== dpp1 – Probable diacylglycerol pyrophosphate phosphatase 1 in Schizosaccharomyces pombe ==

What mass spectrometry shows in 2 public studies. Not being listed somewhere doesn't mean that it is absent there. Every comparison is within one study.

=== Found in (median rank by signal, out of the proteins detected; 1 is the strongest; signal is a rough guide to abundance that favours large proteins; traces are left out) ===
- cultured cells — no. 1600 of 3600 (1 study)

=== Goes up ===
- phosphate-free medium for 8 h vs before starvation [Schizosaccharomyces pombe whole-cell lysates]: 1.5-fold
- phosphate-free medium for 12 h vs before starvation [Schizosaccharomyces pombe whole-cell lysates]: 2.2-fold
- phosphate-free medium for 24 h vs before starvation [Schizosaccharomyces pombe whole-cell lysates]: 3.2-fold